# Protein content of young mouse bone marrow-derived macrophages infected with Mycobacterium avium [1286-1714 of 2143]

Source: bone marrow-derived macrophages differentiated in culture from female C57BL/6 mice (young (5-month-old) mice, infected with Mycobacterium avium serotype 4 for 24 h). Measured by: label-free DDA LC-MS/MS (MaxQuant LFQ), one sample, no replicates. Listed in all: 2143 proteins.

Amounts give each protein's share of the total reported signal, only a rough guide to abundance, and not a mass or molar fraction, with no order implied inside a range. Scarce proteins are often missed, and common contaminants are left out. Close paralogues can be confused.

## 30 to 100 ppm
Multidrug resistance-associated protein 1 (Abcc1) [O35379]
ATP-binding cassette sub-family D member 1 (Abcd1) [P48410]
ATP-binding cassette sub-family D member 3 (Abcd3) [P55096]
ATP-binding cassette sub-family F member 2 (Abcf2) [Q99LE6]
BRISC complex subunit Abraxas 2 (Abraxas2) [Q3TCJ1]
Complex I assembly factor ACAD9, mitochondrial (Acad9) [Q8JZN5]
Short/branched chain specific acyl-CoA dehydrogenase, mitochondrial (Acadsb) [Q9DBL1]
Arf-GAP with coiled-coil, ANK repeat and PH domain-containing protein 2 (Acap2) [Q6ZQK5]
Cytoplasmic aconitate hydratase (Aco1) [P28271]
Acyl-coenzyme A thioesterase 2, mitochondrial (Acot2/Acot1) [Q9QYR9]
Acyl-coenzyme A thioesterase 9, mitochondrial (Acot9/Acot10) [Q9R0X4]
Long-chain-fatty-acid--CoA ligase 4 (Acsl4) [Q9QUJ7]
ADP-dependent glucokinase (Adpgk) [Q8VDL4]
Mitochondrial inner membrane m-AAA protease component AFG3L2 (Afg3l2) [Q8JZQ2]
Glycogen debranching enzyme (Agl) [A0A0G2JGI9]
Alkyldihydroxyacetonephosphate synthase, peroxisomal (Agps) [Q8C0I1]
GTP:AMP phosphotransferase AK3, mitochondrial (Ak3) [Q9WTP7]
A-kinase anchor protein 10, mitochondrial (Akap10) [O88845]
Aflatoxin B1 aldehyde reductase member 2 (Akr7a2) [Q8CG76]
Aldehyde dehydrogenase family 3 member B1 (Aldh3b1) [Q80VQ0]
Dolichyl-phosphate beta-glucosyltransferase (Alg5) [Q9DB25]
AMP deaminase 3 (Ampd3) [O08739]
Serine/threonine-protein phosphatase 6 regulatory ankyrin repeat subunit B (Ankrd44) [B2RXR6]
Acidic leucine-rich nuclear phosphoprotein 32 family member A (Anp32a) [O35381]
Acidic leucine-rich nuclear phosphoprotein 32 family member E (Anp32e) [P97822]
AP-1 complex subunit gamma-1 (Ap1g1) [P22892]
AP-1 complex subunit sigma-1A (Ap1s1) [P61967]
Apoptosis inhibitor 5 (Api5) [O35841]
Methylthioribulose-1-phosphate dehydratase (Apip) [Q9WVQ5]
Arf-GAP with Rho-GAP domain, ANK repeat and PH domain-containing protein 1 (Arap1) [Q4LDD4]
Rho GTPase-activating protein 25 (Arhgap25) [Q8BYW1]
Rho guanine nucleotide exchange factor 1 (Arhgef1) [Q61210]
Rho guanine nucleotide exchange factor 2 (Arhgef2) [Q60875]
Rho guanine nucleotide exchange factor 7 (Arhgef7) [Q9ES28]
ADP-ribosylation factor-like protein 11 (Arl11) [Q6P3A9]
Actin-related protein 2/3 complex subunit 5-like protein (Arpc5l) [Q9D898]
Beta-arrestin-2 (Arrb2) [Q91YI4]
Arylsulfatase B (Arsb) [P50429]
Aspartyl/asparaginyl beta-hydroxylase (Asph) [Q8BSY0]
Ubiquitin-like-conjugating enzyme ATG3 (Atg3) [Q9CPX6]
Ubiquitin-like modifier-activating enzyme ATG7 (Atg7) [Q9D906]
Endoplasmic reticulum transmembrane helix translocase (Atp13a1) [Q9EPE9]
V-type proton ATPase subunit S1 (Atp6ap1) [Q9R1Q9]
Ataxin-2-like protein (Atxn2l) [Q7TQH0]
BRISC and BRCA1-A complex member 2 (Babam2) [Q8K3W0]
Large proline-rich protein BAG6 (Bag6) [Q9Z1R2]
Bcl-2 homologous antagonist/killer (Bak1) [O08734]
B-cell receptor-associated protein 29 (Bcap29) [Q61334]
Bcl-2-associated transcription factor 1 (Bclaf1) [Q8K019]
D-beta-hydroxybutyrate dehydrogenase, mitochondrial (Bdh1) [Q80XN0]
Bridging integrator 2 (Bin2) [D3Z6Q9]
3'(2'),5'-bisphosphate nucleotidase 1 (Bpnt1) [Q9Z0S1]
Calcium-binding protein 39 (Cab39) [Q06138]
Calumenin (Calu) [O35887]
Calpain-1 catalytic subunit (Capn1) [O35350]
Carbonyl reductase [NADPH] 1 (Cbr1) [P48758]
Coiled-coil domain-containing protein 22 (Ccdc22) [Q9JIG7]
Coiled-coil domain-containing protein 93 (Ccdc93) [Q7TQK5]
Phosphatidate cytidylyltransferase 2 (Cds2) [Q99L43]
CUGBP Elav-like family member 2 (Celf2) [Q9Z0H4]
Cofilin-2 (Cfl2) [P45591]
MICOS complex subunit Mic19 (Chchd3) [Q9CRB9]
Charged multivesicular body protein 1a (Chmp1a) [Q921W0]
Charged multivesicular body protein 2A (Chmp2a) [A0A1B0GT75]
Charged multivesicular body protein 3 (Chmp3) [Q9CQ10]
Cysteine and histidine-rich domain-containing protein 1 (Chordc1) [Q9D1P4]
CDGSH iron-sulfur domain-containing protein 1 (Cisd1) [Q91WS0]
C-type lectin domain family 6 member A (Clec6a) [Q9JKF4]
ATP-dependent Clp protease proteolytic subunit, mitochondrial (Clpp) [O88696]
Putative lipid scramblase CLPTM1 (Clptm1) [Q8VBZ3]
N-acylneuraminate cytidylyltransferase (Cmas) [Q99KK2]
Protein canopy homolog 3 (Cnpy3) [Q9DAU1]
Procollagen galactosyltransferase 1 (Colgalt1) [Q8K297]
COMM domain-containing protein 3 (Commd3) [Q63829]
COP9 signalosome complex subunit 2 (Cops2) [P61202]
COP9 signalosome complex subunit 3 (Cops3) [O88543]
COP9 signalosome complex subunit 6 (Cops6) [O88545]
Cytochrome c oxidase copper chaperone (Cox17) [P56394]
Copine-1 (Cpne1) [Q8C166]
Adapter molecule crk (Crk) [Q64010]
Cold shock domain-containing protein E1 (Csde1) [Q91W50]
Tyrosine-protein kinase CSK (Csk) [P41241]
Casein kinase II subunit alpha (Csnk2a1) [Q60737]
Casein kinase II subunit beta (Csnk2b) [P67871]
C-terminal-binding protein 1 (Ctbp1) [O88712]
Catenin delta-1 (Ctnnd1) [P30999]
CTP synthase 2 (Ctps2) [P70303]
Pro-cathepsin H (Ctsh) [P49935]
Cullin-1 (Cul1) [Q9WTX6]
Protein CutA (Cuta) [Q9CQ89]
Spliceosome-associated protein CWC15 homolog (Cwc15) [Q9JHS9]
Cytoplasmic FMR1-interacting protein 2 (Cyfip2) [Q5SQX6]
DAZ-associated protein 1 (Dazap1) [Q9JII5]
Dynactin subunit 3 (Dctn3) [Q9Z0Y1]
L-xylulose reductase (Dcxr) [Q91X52]
Nucleolar RNA helicase 2 (Ddx21) [Q9JIK5]
Probable ATP-dependent RNA helicase DDX6 (Ddx6) [P54823]
Protein DEK (Dek) [Q7TNV0]
DENN domain-containing protein 10 (Dennd10) [Q9D8N2]
Density-regulated protein (Denr) [Q9CQJ6]
Deoxyribose-phosphate aldolase (Dera) [Q91YP3]
Derlin-1 (Derl1) [Q99J56]
Dihydrofolate reductase (Dhfr) [P00375]
ATP-dependent RNA helicase DHX15 (Dhx15) [O35286]
Protein diaphanous homolog 2 (Diaph2) [O70566]
DnaJ heat shock protein family (Hsp40) member C13 (Dnajc13) [G3X922]
DnaJ homolog subfamily C member 3 (Dnajc3) [Q91YW3]
DnaJ homolog subfamily C member 8 (Dnajc8) [Q6NZB0]
Dynamin-1-like protein (Dnm1l) [Q8K1M6]
Docking protein 3 (Dok3) [Q9QZK7]
Dolichol-phosphate mannosyltransferase subunit 1 (Dpm1) [O70152]
Developmentally-regulated GTP-binding protein 2 (Drg2) [Q9QXB9]
Cytoplasmic dynein 1 light intermediate chain 2 (Dync1li2) [Q6PDL0]
Dynein light chain Tctex-type 3 (Dynlt3) [P56387]
Eukaryotic translation elongation factor 1 epsilon-1 (Eef1e1) [Q9D1M4]
116 kDa U5 small nuclear ribonucleoprotein component (Eftud2) [O08810]
Eukaryotic translation initiation factor 3 subunit J-A (Eif3j1/Eif3j2) [Q3UGC7]
Eukaryotic translation initiation factor 3 subunit K (Eif3k) [Q9DBZ5]
Eukaryotic initiation factor 4A-II (Eif4a2) [P10630]
Eukaryotic translation initiation factor 4 gamma 2 (Eif4g2) [G3XA17]
ER membrane protein complex subunit 1 (Emc1) [Q8C7X2]
ER membrane protein complex subunit 8 (Emc8) [O70378]
Echinoderm microtubule-associated protein-like 2 (Eml2) [Q7TNG5]
Endonuclease domain-containing 1 protein (Endod1) [Q8C522]
Band 4.1-like protein 1 (Epb41l1) [Q9Z2H5]
Band 4.1-like protein 2 (Epb41l2) [O70318]
Endoplasmic reticulum-Golgi intermediate compartment protein 1 (Ergic1) [Q9DC16]
Erlin-2 (Erlin2) [Q8BFZ9]
ERO1-like protein alpha (Ero1a) [Q8R180]
FAS-associated factor 2 (Faf2) [Q3TDN2]
Low affinity immunoglobulin gamma Fc region receptor II (Fcgr2) [P08101]
Fc receptor, IgG, low affinity III (Fcgr3) [A0A0B4J1M6]
Flap endonuclease 1 (Fen1) [P39749]
FYVE, RhoGEF and PH domain-containing protein 3 (Fgd3) [O88842]
Mitochondrial fission 1 protein (Fis1) [Q9CQ92]
Peptidyl-prolyl cis-trans isomerase FKBP3 (Fkbp3) [Q62446]
Peptidyl-prolyl cis-trans isomerase FKBP4 (Fkbp4) [P30416]
Far upstream element-binding protein 1 (Fubp1) [Q91WJ8]
Lysosomal alpha-glucosidase (Gaa) [P70699]
N-acetylgalactosamine kinase (Galk2) [Q68FH4]
N-acetylgalactosaminyltransferase 7 (Galnt7) [Q80VA0]
Glutamate--cysteine ligase catalytic subunit (Gclc) [P97494]
Stalled ribosome sensor GCN1 (Gcn1) [E9PVA8]
ADP-ribosylation factor-binding protein GGA1 (Gga1) [Q8R0H9]
Lactoylglutathione lyase (Glo1) [Q9CPU0]
Glutaredoxin-related protein 5, mitochondrial (Glrx5) [Q80Y14]
Glutamine synthetase (Glul) [P15105]
GDP-mannose 4,6 dehydratase (Gmds) [Q8K0C9]
Guanine nucleotide-binding protein subunit alpha-13 (Gna13) [P27601]
Guanine nucleotide-binding protein G(s) subunit alpha isoforms short (Gnas) [P63094]
Golgi reassembly-stacking protein 2 (Gorasp2) [Q99JX3]
Glycerol-3-phosphate dehydrogenase 1-like protein (Gpd1l) [Q3ULJ0]
Integral membrane protein GPR137B (Gpr137b) [Q8BNQ3]
G-protein coupled receptor 84 (Gpr84) [Q8CIM5]
COP9 signalosome complex subunit 1 (Gps1) [Q99LD4]
Gasdermin-D (Gsdmd) [Q9D8T2]
Tyrosine-protein kinase HCK (Hck) [P08103]
Histone deacetylase 1 (Hdac1) [O09106]
Hepatocyte growth factor-regulated tyrosine kinase substrate (Hgs) [Q99LI8]
3-hydroxyisobutyrate dehydrogenase, mitochondrial (Hibadh) [Q99L13]
Huntingtin-interacting protein 1 (Hip1) [Q8VD75]
Non-histone chromosomal protein HMG-17 (Hmgn2) [P09602]
Heterogeneous nuclear ribonucleoprotein A0 (Hnrnpa0) [Q9CX86]
Heterogeneous nuclear ribonucleoprotein L-like (Hnrnpll) [Q921F4]
Heterogeneous nuclear ribonucleoprotein Q (Hnrnpr) [Q8VHM5]
Heterogeneous nuclear ribonucleoprotein U-like protein 1 (Hnrnpul1) [Q8VDM6]
Inactive hydroxysteroid dehydrogenase-like protein 1 (Hsdl1) [Q8BTX9]
Hsp70-binding protein 1 (Hspbp1) [Q99P31]
Heat shock protein 105 kDa (Hsph1) [Q61699]
Protein HTATIP2 (Htatip2) [Q9Z2G9]
Serine protease HTRA2, mitochondrial (Htra2) [Q9JIY5]
Isoamyl acetate-hydrolyzing esterase 1 homolog (Iah1) [Q9DB29]
Isoleucine--tRNA ligase, mitochondrial (Iars2) [Q8BIJ6]
Gamma-interferon-inducible lysosomal thiol reductase (Ifi30) [Q9ESY9]
2-hydroxyacyl-CoA lyase 2 (Ilvbl) [Q8BU33]
Protein IMPACT (Impact) [O55091]
Inverted formin-2 (Inf2) [Q0GNC1]
Phosphatidylinositol 3,4,5-trisphosphate 5-phosphatase 2 (Inppl1) [Q6P549]
Immunity-related GTPase family M protein 1 (Irgm1) [Q60766]
Iron-sulfur cluster assembly enzyme ISCU (Iscu) [Q9D7P6]
Isochorismatase domain-containing protein 1 (Isoc1) [Q91V64]
Isochorismatase domain-containing protein 2A (Isoc2a) [P85094]
IST1 homolog (Ist1) [Q9CX00]
Integrin alpha-5 (Itga5) [P11688]
Integrin alpha-V (Itgav) [P43406]
Integral membrane protein 2B (Itm2b) [O89051]
Inosine triphosphate pyrophosphatase (Itpa) [Q9D892]
Junction plakoglobin (Jup) [Q02257]
Kinesin-like protein (Kif13b) [A0A286YCV9]
Kinesin light chain 1 (Klc1) [O88447]
Importin subunit alpha-4 (Kpna3) [O35344]
Serine beta-lactamase-like protein LACTB, mitochondrial (Lactb) [Q9EP89]
Lipid droplet-associated hydrolase (Ldah) [Q8BVA5]
Lon protease homolog, mitochondrial (Lonp1) [Q8CGK3]
Lipoma-preferred partner homolog (Lpp) [Q8BFW7]
Leucine-rich repeat-containing protein 47 (Lrrc47) [Q505F5]
U6 snRNA-associated Sm-like protein LSm2 (Lsm2) [O35900]
U6 snRNA-associated Sm-like protein LSm3 (Lsm3) [P62311]
Putative RNA-binding protein Luc7-like 2 (Luc7l2) [Q7TNC4]
Lumican (Lum) [P51885]
Alpha-mannosidase 2 (Man2a1) [P27046]
Dual specificity mitogen-activated protein kinase kinase 2 (Map2k2) [Q63932]
MAP7 domain-containing protein 1 (Map7d1) [A2AJI0]
MAP kinase-activated protein kinase 2 (Mapkapk2) [P49138]
Mitochondrial antiviral-signaling protein (Mavs) [Q8VCF0]
Membrane-bound acylglycerophosphatidylinositol O-acyltransferase MBOAT7 (Mboat7) [Q8CHK3]
Induced myeloid leukemia cell differentiation protein Mcl-1 homolog (Mcl1) [P97287]
Malignant T-cell-amplified sequence 1 (Mcts1) [Q9DB27]
NADP-dependent malic enzyme (Me1) [P06801]
Enoyl-[acyl-carrier-protein] reductase, mitochondrial (Mecr) [Q9DCS3]
LRP chaperone MESD (Mesd) [Q9ERE7]
[F-actin]-monooxygenase MICAL1 (Mical1) [Q8VDP3]
Macrophage metalloelastase (Mmp12) [P34960]
Mannosyl-oligosaccharide glucosidase (Mogs) [Q80UM7]
Mitochondrial pyruvate carrier 2 (Mpc2/Znf142) [Q9D023]
Maestro heat-like repeat-containing protein family member 1 (Mroh1) [E0CZ22]
Mitochondrial peptide methionine sulfoxide reductase (Msra) [Q9D6Y7]
Monofunctional C1-tetrahydrofolate synthase, mitochondrial (Mthfd1l) [Q3V3R1]
MYG1 exonuclease (Myg1) [Q9JK81]
Unconventional myosin-Ie (Myo1e) [E9Q634]
N-alpha-acetyltransferase 11 (Naa11/Naa10) [Q3UX61]
Gamma-soluble NSF attachment protein (Napg) [Q9CWZ7]
NAD(P)H-hydrate epimerase (Naxe) [Q8K4Z3]
BOS complex subunit NCLN (Ncln) [Q8VCM8]
NADH dehydrogenase [ubiquinone] 1 alpha subcomplex subunit 8 (Ndufa8) [Q9DCJ5]
NADH dehydrogenase [ubiquinone] 1 alpha subcomplex subunit 9, mitochondrial (Ndufa9) [Q9DC69]
NADH dehydrogenase [ubiquinone] 1 beta subcomplex subunit 10 (Ndufb10) [Q9DCS9]
Ubiquitin-like protein NEDD8 (Nedd8) [P29595]
Nuclear factor NF-kappa-B p100 subunit (Nfkb2) [Q9WTK5]
NFU1 iron-sulfur cluster scaffold homolog, mitochondrial (Nfu1) [Q9QZ23]
NIF3-like protein 1 (Nif3l1) [Q9EQ80]
Protein NipSnap homolog 2 (Nipsnap2) [O55126]
Omega-amidase NIT2 (Nit2) [Q9JHW2]
BOS complex subunit NOMO1 (Nomo1) [Q6GQT9]
Nucleolar protein 58 (Nop58) [Q6DFW4]
Nuclear protein localization protein 4 homolog (Nploc4) [P60670]
Ribosyldihydronicotinamide dehydrogenase [quinone] (Nqo2) [Q9JI75]
NEDD8 ultimate buster 1 (Nub1) [P54729]
Cytosolic Fe-S cluster assembly factor NUBP1 (Nubp1) [Q9R060]
ADP-sugar pyrophosphatase (Nudt5) [Q9JKX6]
Protein numb homolog (Numb) [Q9QZS3]
Nuclear pore complex protein Nup155 (Nup155) [Q99P88]
Nuclear pore glycoprotein p62 (Nup62) [Q63850]
OCIA domain-containing protein 1 (Ociad1) [Q9CRD0]
Dynamin-like GTPase OPA1, mitochondrial (Opa1) [P58281]
Oxysterol-binding protein 1 (Osbp) [Q3B7Z2]
Serine/threonine-protein kinase OSR1 (Oxsr1) [Q6P9R2]
Platelet-activating factor acetylhydrolase IB subunit alpha1 (Pafah1b3) [Q61205]
Protein mono-ADP-ribosyltransferase PARP3 (Parp3) [Q3ULW8]
Beta-parvin (Parvb) [Q9ES46]
Protein PBDC1 (Pbdc1) [Q9D0B6]
Pyruvate carboxylase, mitochondrial (Pc) [Q05920]
Propionyl-CoA carboxylase beta chain, mitochondrial (Pccb) [Q99MN9]
Phosphoenolpyruvate carboxykinase [GTP], mitochondrial (Pck2) [Q8BH04]
Choline-phosphate cytidylyltransferase A (Pcyt1a) [P49586]
28 kDa heat- and acid-stable phosphoprotein (Pdap1) [Q3UHX2]
Programmed cell death protein 5 (Pdcd5) [P56812]
Peflin (Pef1) [Q8BFY6]
Prefoldin subunit 5 (Pfdn5) [Q9WU28]
Prefoldin subunit 6 (Pfdn6) [Q03958]
Profilin-2 (Pfn2) [Q9JJV2]
Glycerol-3-phosphate phosphatase (Pgp) [Q8CHP8]
Pyroglutamyl-peptidase 1 (Pgpep1) [Q9ESW8]
Membrane-associated progesterone receptor component 2 (Pgrmc2) [Q80UU9]
Phosphatidylinositol 4-kinase type 2-alpha (Pi4k2a) [Q2TBE6]
Phosphatidylinositol 5-phosphate 4-kinase type-2 gamma (Pip4k2c) [Q91XU3]
Paired immunoglobulin-like receptor B (Pirb) [P97484]
Presequence protease, mitochondrial (Pitrm1) [Q8K411]
Serine/threonine-protein kinase N1 (Pkn1) [P70268]
Lysosomal phospholipase A and acyltransferase (Pla2g15) [Q8VEB4]
Cytosolic phospholipase A2 (Pla2g4a) [P47713]
Platelet-activating factor acetylhydrolase (Pla2g7) [Q60963]
Phospholipase A-2-activating protein (Plaa) [P27612]
Plexin-B2 (Plxnb2) [B2RXS4]
Serum paraoxonase/arylesterase 2 (Pon2) [Q62086]
Peptidyl-prolyl cis-trans isomerase D (Ppid) [Q9CR16]
Peptidyl-prolyl cis-trans isomerase-like 1 (Ppil1) [Q9D0W5]
Protein phosphatase 1G (Ppm1g) [Q61074]
Serine/threonine-protein phosphatase PP1-gamma catalytic subunit (Ppp1cc) [P63087]
Protein phosphatase 1 regulatory subunit 7 (Ppp1r7) [Q3UM45]
Neurabin-2 (Ppp1r9b) [Q6R891]
Calcineurin subunit B type 1 (Ppp3r1) [Q63810]
Serine/threonine-protein phosphatase 5 (Ppp5c) [Q60676]
cAMP-dependent protein kinase type II-beta regulatory subunit (Prkar2b) [P31324]
Protein kinase C beta type (Prkcb) [P68404]
Protein arginine N-methyltransferase 1 (Prmt1) [Q9JIF0]
Pre-mRNA-processing-splicing factor 8 (Prpf8) [Q99PV0]
Ribose-phosphate pyrophosphokinase 1 (Prps1) [Q9D7G0]
26S proteasome non-ATPase regulatory subunit 9 (Psmd9) [Q9CR00]
Proteasome activator complex subunit 3 (Psme3) [P61290]
Proline-serine-threonine phosphatase-interacting protein 1 (Pstpip1) [P97814]
Prostaglandin G/H synthase 1 (Ptgs1) [P22437]
Protein tyrosine phosphatase type IVA 2 (Ptp4a2/Ptp4a1) [O70274]
Tyrosine-protein phosphatase non-receptor type 7 (Ptpn7) [Q8BUM3]
Receptor-type tyrosine-protein phosphatase alpha (Ptpra) [P18052]
Transcriptional activator protein Pur-alpha (Pura) [P42669]
Paxillin (Pxn) [Q8VI36]
Pyrroline-5-carboxylate reductase 2 (Pycr2) [Q922Q4]
Pyrroline-5-carboxylate reductase 3 (Pycr3) [Q9DCC4]
Ester hydrolase C11orf54 homolog (Q91V76)
KH domain-containing RNA-binding protein QKI (Qki) [Q9QYS9]
Ras-related protein Rab-4B (Rab4b) [Q91ZR1]
Ras-related protein Rab-7b (Rab7b) [Q8VEA8]
Ras-related protein Ral-B (Ralb) [Q9JIW9]
Rap1 GTPase-GDP dissociation stimulator 1 (Rap1gds1) [E9Q912]
Ras-related protein Rap-2a (Rap2a) [Q80ZJ1]
Histone-binding protein RBBP7 (Rbbp7) [Q60973]
RNA-binding protein 14 (Rbm14) [Q8C2Q3]
RNA-binding protein 39 (Rbm39) [Q8VH51]
RNA-binding protein 8A (Rbm8a) [Q9CWZ3]
Reticulocalbin-2 (Rcn2) [Q8BP92]
Retinol dehydrogenase 11 (Rdh11) [Q9QYF1]
Retinol dehydrogenase 13 (Rdh13) [Q8CEE7]
Protein RER1 (Rer1) [Q9CQU3]
Reticulophagy regulator 3 (Retreg3) [Q9CQV4]
Raftlin (Rftn1) [Q6A0D4]
Ribosomal protein eL22-like 1 (Rpl22l1) [Q9D7S7]
Ribosomal protein S6 kinase alpha-3 (Rps6ka3) [P18654]
Ras-related GTP-binding protein A (Rraga/Rragb) [Q80X95]
Ras-related protein R-Ras (Rras) [P10833]
Ribosomal L1 domain-containing protein 1 (Rsl1d1) [Q8BVY0]
RNA transcription, translation and transport factor protein (RTRAF) [Q9CQE8]
RUN and FYVE domain-containing protein 1 (Rufy1) [Q8BIJ7]
Protein RUFY3 (Rufy3) [Q9D394]
RuvB-like 1 (Ruvbl1) [P60122]
RuvB-like 2 (Ruvbl2) [Q9WTM5]
SUMO-activating enzyme subunit 1 (Sae1) [Q9R1T2]
Scaffold attachment factor B1 (Safb) [D3YXK2]
Deoxynucleoside triphosphate triphosphohydrolase SAMHD1 (Samhd1) [Q60710]
Sorting and assembly machinery component 50 homolog (Samm50) [Q8BGH2]
Small COPII coat GTPase SAR1B (Sar1b) [Q9CQC9]
SAP domain-containing ribonucleoprotein (Sarnp) [Q9D1J3]
Ribosome maturation protein SBDS (Sbds) [P70122]
Secretory carrier-associated membrane protein 1 (Scamp1) [Q8K021]
Sec1 family domain-containing protein 1 (Scfd1) [Q8BRF7]
Selenocysteine lyase (Scly) [Q9JLI6]
SEC24 homolog C, COPII coat complex component (Sec24c) [A0A286YDI8]
NK13 (Serpinb6b) [O08804]
Leukocyte elastase inhibitor (Serpinb9) [O08797]
Splicing factor 1 (Sf1) [Q64213]
Splicing factor 3B subunit 1 (Sf3b1) [Q99NB9]
Splicing factor 3B subunit 2 (Sf3b2) [Q3UJB0]
Small glutamine-rich tetratricopeptide repeat-containing protein alpha (Sgta) [Q8BJU0]
SH3 domain-binding protein 1 (Sh3bp1) [P55194]
Endophilin-B1 (Sh3glb1) [Q9JK48]
SH3 domain-containing kinase-binding protein 1 (Sh3kbp1) [Q8R550]
Superkiller complex protein 8 (Skic8) [Q9ERF3]
Mitochondrial dicarboxylate carrier (Slc25a10) [Q9QZD8]
Electrogenic aspartate/glutamate antiporter SLC25A13, mitochondrial (Slc25a13) [Q9QXX4]
Mitochondrial carnitine/acylcarnitine carrier protein (Slc25a20) [Q9Z2Z6]
Zinc transporter 7 (Slc30a7) [Q9JKN1]
Zinc transporter SLC39A7 (Slc39a7) [Q31125]
Choline transporter-like protein 1 (Slc44a1) [Q6X893]
SRA stem-loop-interacting RNA-binding protein, mitochondrial (Slirp) [Q9D8T7]
U5 small nuclear ribonucleoprotein 200 kDa helicase (Snrnp200) [Q6P4T2]
U1 small nuclear ribonucleoprotein A (Snrpa) [Q62189]
Sorting nexin-6 (Snx6) [Q6P8X1]
Sorting nexin-9 (Snx9) [Q91VH2]
Sorbitol dehydrogenase (Sord) [Q64442]
Cytospin-B (Specc1) [Q5SXY1]
Sphingosine kinase 2 (Sphk2) [Q9JIA7]
Signal peptide peptidase-like 2A (Sppl2a) [Q9JJF9]
Spectrin alpha chain, non-erythrocytic 1 (Sptan1) [P16546]
Spectrin beta chain, non-erythrocytic 1 (Sptbn1) [Q62261]
Serine palmitoyltransferase 1 (Sptlc1) [O35704]
Serine palmitoyltransferase 2 (Sptlc2) [P97363]
SLIT-ROBO Rho GTPase-activating protein 2 (Srgap2) [Q91Z67]
Signal recognition particle 14 kDa protein (Srp14) [P16254]
Signal recognition particle subunit SRP68 (Srp68) [Q8BMA6]
Signal recognition particle receptor subunit beta (Srprb) [P47758]
FACT complex subunit SSRP1 (Ssrp1) [Q08943]
Signal transducer and activator of transcription 1 (Stat1) [P42225]
Signal transducer and activator of transcription 3 (Stat3) [P42227]
Serine/threonine-protein kinase 24 (Stk24) [Q99KH8]
Serine/threonine-protein kinase 38 (Stk38) [Q91VJ4]
Serine/threonine-protein kinase 4 (Stk4) [Q9JI11]
Stomatin-like protein 2, mitochondrial (Stoml2) [Q99JB2]
Striatin (Strn) [O55106]
Steryl-sulfatase (Sts) [P50427]
Dolichyl-diphosphooligosaccharide--protein glycosyltransferase subunit STT3B (Stt3b) [Q3TDQ1]
Syntaxin-8 (Stx8) [O88983]
Succinate--CoA ligase [GDP-forming] subunit beta, mitochondrial (Suclg2) [Q9Z2I8]
Tubulin-folding cofactor B (Tbcb) [Q9D1E6]
Thromboxane-A synthase (Tbxas1) [P36423]
Tectonin beta-propeller repeat-containing protein 1 (Tecpr1) [Q80VP0]
Testin (Tes) [P47226]
Fructose-2,6-bisphosphatase TIGAR (Tigar) [Q8BZA9]
Mitochondrial import inner membrane translocase subunit TIM50 (Timm50) [Q9D880]
Mitochondrial import inner membrane translocase subunit Tim8 A (Timm8a1) [Q9WVA2]
Toll-like receptor 2 (Tlr2) [Q9QUN7]
Transmembrane 9 superfamily member 2 (Tm9sf2) [P58021]
Transmembrane 9 superfamily member 4 (Tm9sf4) [Q8BH24]
Transmembrane emp24 domain-containing protein 4 (Tmed4) [Q8R1V4]
Transmembrane protein 120A (Tmem120a) [Q8C1E7]
Transmembrane protein 14C (Tmem14c) [Q9CQN6]
Trimethyllysine dioxygenase, mitochondrial (Tmlhe) [Q91ZE0]
Methyltransferase like 7A1 (Tmt1a) [Q8C6B0]
Transportin-1 (Tnpo1) [Q8BFY9]
Mitochondrial import receptor subunit TOM34 (Tomm34) [Q9CYG7]
E3 ubiquitin/ISG15 ligase TRIM25 (Trim25) [Q61510]
Tumor susceptibility gene 101 protein (Tsg101) [Q61187]
Titin (Ttn) [A2ASS6]
Thioredoxin domain-containing protein 12 (Txndc12) [Q9CQU0]
SUMO-activating enzyme subunit 2 (Uba2) [Q9Z1F9]
Ubiquitin-like modifier-activating enzyme 5 (Uba5) [Q8VE47]
Ubiquitin-conjugating enzyme E2 G2 (Ube2g2) [P60605]
Ubiquilin-2 (Ubqln2) [Q9QZM0]
E3 ubiquitin-protein ligase UBR4 (Ubr4) [A2AN08]
Ufm1-specific protease 2 (Ufsp2) [Q99K23]
UDP-glucose 6-dehydrogenase (Ugdh) [O70475]
Protein unc-93 homolog B1 (Unc93b1) [Q8VCW4]
Cytochrome b-c1 complex subunit Rieske, mitochondrial (Uqcrfs1) [Q9CR68]
Ubiquitin carboxyl-terminal hydrolase 9X (Usp9x) [P70398]
Protein VAC14 homolog (Vac14) [Q80WQ2]
Prefoldin subunit 3 (Vbp1) [P61759]
Vacuole membrane protein 1 (Vmp1) [Q99KU0]
Intermembrane lipid transfer protein VPS13C (Vps13c) [Q8BX70]
Vacuolar protein-sorting-associated protein 25 (Vps25) [Q9CQ80]
Vacuolar protein sorting-associated protein 26B (Vps26b) [Q8C0E2]
Vacuolar protein-sorting-associated protein 36 (Vps36) [Q91XD6]
Vacuolar protein sorting-associated protein 41 homolog (Vps41) [Q5KU39]
Vacuolar protein sorting-associated protein VTA1 homolog (Vta1) [Q9CR26]
WASH complex subunit 1 (Washc1) [Q8VDD8]
WASH complex subunit 2 (Washc2) [Q6PGL7]
WASH complex subunit 5 (Washc5) [Q8C2E7]
WD repeat-containing protein 91 (Wdr91) [Q7TMQ7]
Exportin-1 (Xpo1) [Q6P5F9]
Tyrosine--tRNA ligase, cytoplasmic (Yars1) [Q91WQ3]
Protein YIF1B (Yif1b) [Q9CX30]